Indole-3-acetic acid

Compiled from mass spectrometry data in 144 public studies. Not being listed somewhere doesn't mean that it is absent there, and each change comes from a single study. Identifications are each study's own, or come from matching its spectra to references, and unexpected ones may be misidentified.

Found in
  blood plasma (Homo sapiens)  32 studies
  blood serum (Homo sapiens)  17 studies
  blood serum (Mus musculus)  14 studies
  liver (Mus musculus)  7 studies
  urine (Homo sapiens)  6 studies
  feces (Mus musculus)  6 studies
  feces (Homo sapiens)  5 studies
  blood plasma (Mus musculus)  5 studies
  blood (Homo sapiens)  3 studies
  kidney (Mus musculus)  3 studies
  red blood cells (Homo sapiens)  2 studies
  A375 cells (Homo sapiens)  2 studies
  spleen (Mus musculus)  2 studies
  bone marrow-derived macrophages (Mus musculus)  2 studies
  blood serum (Bos taurus)  1 study
  blood plasma (Bos taurus)  1 study
  uterine fluid (Bos taurus)  1 study
  cultured cells (Candida albicans)  1 study
  colon (Canis lupus familiaris)  1 study
  rectum (Canis lupus familiaris)  1 study
  blood serum (Canis lupus familiaris)  1 study
  feces (Felis catus)  1 study
  sputum (Homo sapiens)  1 study
  pancreatic cyst fluid (Homo sapiens)  1 study
  HT-29 cells (Homo sapiens)  1 study
  OVCAR-8 cells (Homo sapiens)  1 study
  NCI/ADR-RES cells (Homo sapiens)  1 study
  MCF7 cells (Homo sapiens)  1 study
  liver (Homo sapiens)  1 study
  saliva (Homo sapiens)  1 study
  xenograft tumor (Homo sapiens with Mus musculus)  1 study
  HOG cells (Homo sapiens)  1 study
  left ventricle (Homo sapiens)  1 study
  cerebrospinal fluid (Homo sapiens)  1 study
  platelets (Homo sapiens)  1 study
  A375-VR cells (Homo sapiens)  1 study
  red blood cells (Homo sapiens with Babesia divergens)  1 study
  A549 cells (Homo sapiens)  1 study
  H1299 cells (Homo sapiens)  1 study
  clear cell renal cell carcinoma (Homo sapiens)  1 study
  kidney (Homo sapiens)  1 study
  MDS-L cells (Homo sapiens)  1 study
  liver (Macaca fascicularis)  1 study
  hepatic portal vein serum (Macaca fascicularis)  1 study
  bone marrow (Mus musculus)  1 study
  lung (Mus musculus)  1 study
  feces (Mus musculus with Bacteroides acidifaciens)  1 study
  feces (Mus musculus with Clostridia)  1 study
  feces (Mus musculus with Escherichia coli)  1 study
  hypothalamus (Mus musculus)  1 study
  nucleus accumbens (Mus musculus)  1 study
  blood serum (Mus musculus with Pseudomonas aeruginosa)  1 study
  kidney cortex (Mus musculus)  1 study
  cecal contents (Mus musculus with Clostridium sporogenes)  1 study
  feces (Mus musculus with Clostridium sporogenes)  1 study
  urine (Mus musculus)  1 study
  cecal contents (Mus musculus with Bacteroides thetaiotaomicron with Clostridium sporogenes with Escherichia coli)  1 study
  cecal contents (Mus musculus with Bacteroides thetaiotaomicron with Clostridium sporogenes with Escherichia coli with Clostridioides difficile)  1 study
  peritoneal macrophages (Mus musculus)  1 study
  red blood cells (Mus musculus)  1 study
  heart (Mus musculus)  1 study
  duodenum (Mus musculus)  1 study
  brain (Mus musculus)  1 study
  colon (Mus musculus)  1 study
  cecum (Mus musculus)  1 study
  cecum (Mus musculus with microbial community)  1 study
  hypothalamus neurons (Mus musculus)  1 study
  spleen and lymph node CD8+ T cells (Mus musculus)  1 study
  cerebrospinal fluid (Mus musculus)  1 study
  CAR-T cells (Mus musculus)  1 study
  CD8 CAR-T cells (Mus musculus)  1 study
  bone marrow-derived macrophages (Mus musculus with Escherichia coli)  1 study
  Pfa1 cells (Mus musculus)  1 study
  small cell lung cancer cells (Mus musculus)  1 study
  CD8+ T cells (Mus musculus)  1 study
  caryopsis (Oryza sativa)  1 study
  leaf (Oryza sativa)  1 study
  amniotic fluid (Rattus norvegicus)  1 study
  blood plasma (Rattus norvegicus)  1 study
  heart (Rattus norvegicus)  1 study
  liver (Rattus norvegicus)  1 study
  blood serum (Rattus norvegicus)  1 study
  cerebrospinal fluid (Rattus norvegicus)  1 study
  adult female worms (Schistosoma mansoni)  1 study
  feces (Sus scrofa)  1 study
  feces (Sus scrofa with Escherichia coli)  1 study
  cecal contents (microbial community with Mus musculus)  1 study
  feces (microbial community with Canis lupus familiaris)  1 study

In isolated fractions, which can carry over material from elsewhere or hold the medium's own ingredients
  cultured cells, culture medium (Bacteroides uniformis)  1 study
  cultured cells, culture medium (Eggerthella lenta)  1 study
  cultured cells, ethyl acetate extract of culture broth (Escherichia coli)  1 study
  oral keratinocytes, culture medium (Homo sapiens)  1 study
  BeWo cells, culture medium (Homo sapiens)  1 study
  BT-549 cells, culture medium (Homo sapiens)  1 study
  MDA-MB-231 cells, culture medium (Homo sapiens)  1 study
  culture medium (Homo sapiens)  1 study
  SUM159PT cells, culture medium (Homo sapiens)  1 study
  erythrocyte culture medium, culture medium (Homo sapiens)  1 study
  erythrocyte culture medium, culture medium (Homo sapiens with Babesia divergens)  1 study
  culture medium (Mus musculus)  1 study
  cultured cells, culture medium (Phaeodactylum tricornutum)  1 study
  HEC-1-A cells, culture medium (Streptococcus pyogenes with Homo sapiens)  1 study
  reactor water, culture medium (microbial community)  1 study

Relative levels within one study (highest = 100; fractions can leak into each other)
  Canis lupus familiaris: rectum 100, colon 32, ileum 4, duodenum 2

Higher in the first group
  serum of adult mice | chronic 1% CCl4 vs olive oil control | 1.9-fold (n=6)
  serum of adult mice | chronic 10% CCl4 vs olive oil control | 2.4-fold (n=6)
  serum of adult mice | acute 1% CCl4 (single dose) vs olive oil control | 1.6-fold (n=6)
  cecal contents of gnotobiotic Swiss Webster mice colonized with B. thetaiotaomicron, C. sporogenes and E. coli | toxin-deficient C. difficile R20291 infection vs uninfected | 11-fold (n=4)
  colon of mice | 9 Gy irradiation vs not irradiated, both after saline infusion | 2.8-fold (n=4)
  colon of mice | 11 Gy irradiation vs not irradiated, both after saline infusion | 4.2-fold (n=4)
  spent medium from axenic Phaeodactylum tricornutum cultures | 12 days vs 0 days after inoculation | 180-fold (n=4)
  feces of adult male C57BL/6J mice | conventionally raised vs germ-free | 14-fold (n=9)
  kidney cortex of male Sprague Dawley rats | severe hyperglycemia (streptozotocin diabetes, standard insulin) vs non-diabetic control | 3.4-fold (n=12)
  kidney cortex of male Sprague Dawley rats | moderate hyperglycemia (streptozotocin diabetes, intensive insulin) vs non-diabetic control | 2.1-fold (n=12)
  liver of adult mice | iron dextran infusion vs saline infusion, without irradiation | 1.9-fold (n=4)
  liver of mice | chronic 1% CCl4 vs olive oil control | 2.5-fold (n=6)
  liver of mice | chronic 5% CCl4 vs olive oil control | 2.6-fold (n=6)
  liver of mice | chronic 10% CCl4 vs olive oil control | 2.9-fold (n=6)
  liver of mice | acute 5% CCl4 vs olive oil control | 3.5-fold (n=6)
  small cell lung cancer cells derived from Rb1/Trp53 floxed (RP) mouse tumours | ASCL1-high neuroendocrine floaters vs ASCL1-low non-neuroendocrine stickers | 3.6-fold (n=10)
  spleen of mice | 10 Gy irradiation vs not irradiated, both saline-infused | 1.6-fold (n=4)
  spleen of mice | 7 Gy irradiation vs not irradiated, both iron-infused | 1.7-fold (n=5)
  spleen of mice | 10 Gy irradiation vs not irradiated, both iron-infused | 1.6-fold (n=5)
  uterine fluid of Holstein dairy cows | cows with metritis vs matched cows without metritis, on the day of metritis diagnosis | 9.2-fold (n=52)

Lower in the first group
  human A375 melanoma cells | ranolazine vs no ranolazine in vemurafenib-resistant cells | 4.3-fold (n=4)
  unpaired adult female Schistosoma mansoni worms cultured in vitro | ascorbate vs no ascorbate (24 h) | 5.8-fold (n=5)
  serum of 15-month-old male mice | 16 h fast vs fed, SIRT6 overexpression | 2.5-fold (n=6)
  portal vein serum of conventional C57BL/6J mice | semi-purified diet (AIN-93G) vs standard chow | 1.6-fold (n=6)
  bone marrow-derived macrophages differentiated in culture from mice | live E. coli (18 h) vs untreated, wild type | 2.6-fold (n=3)
  bone marrow-derived macrophages differentiated in culture from mice | heat-killed E. coli (18 h) vs untreated, wild type | 2.1-fold (n=3)
  bone marrow-derived macrophages from mice | killed Citrobacter rodentium (4 h) vs untreated | 17-fold (n=4)
  cecal contents of adult C57BL/6 mice | streptomycin treatment vs untreated | 1.9-fold (n=4)
  cecal contents of gnotobiotic Swiss Webster mice colonized with B. thetaiotaomicron, C. sporogenes and E. coli | wild-type vs toxin-deficient C. difficile R20291 infection | 3.4-fold (n=5)
  cecal contents of BALB/c mice colonized with a 14-member synthetic human gut microbiota | fiber-rich vs fiber-free diet, both colonized with 14SM | quantified only in 14SM fiber-free (n=4)
  cecal contents of BALB/c mice colonized with a 14-member synthetic human gut microbiota vs cecal contents of germ-free BALB/c mice | 14SM colonization vs germ-free, both on fiber-rich diet | quantified only in GF fiber-rich (n=4)
  conditioned culture medium of human MDA-MB-453 cells grown attached | 1 µM AT-0174 vs DMSO, attached culture | 3-fold (n=3)
  culture supernatant of human A+ erythrocyte cultures | Babesia divergens infection vs uninfected | 3.3-fold (n=5)
  feces of healthy adult domestic shorthair cats | clindamycin with placebo (days 26-28) vs baseline | 13-fold (n=8)
  feces of healthy adult domestic shorthair cats | clindamycin with synbiotic (days 26-28) vs baseline | 6.7-fold (n=8)
  feces of healthy adult domestic shorthair research cats | clindamycin with placebo (end of 21-day treatment) vs baseline | 6.3-fold (n=4)
  kidney cortex of male Sprague Dawley rats | moderate hyperglycemia (intensive insulin) vs severe hyperglycemia (standard insulin) in streptozotocin diabetes | 1.6-fold (n=12)
  liver of adult male C57BL/6 mice | high-fat diet vs chow diet | 2-fold (n=4)
  spleen of aged C57BL/6 mice | Berkeley sickle cell disease model vs wild type | 2-fold (n=8)
  spleen of aged C57BL/6 mice | HbbTh3/+ beta-thalassemia model vs wild type | 1.7-fold (n=9)
  conditioned culture medium of human SUM159PT breast cancer cells | TDO2 overexpression vs empty vector | 2.7-fold (n=3)

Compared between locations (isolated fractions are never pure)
  intestinal contents of healthy adult dogs | colon vs ileum | 16-fold higher (n=6)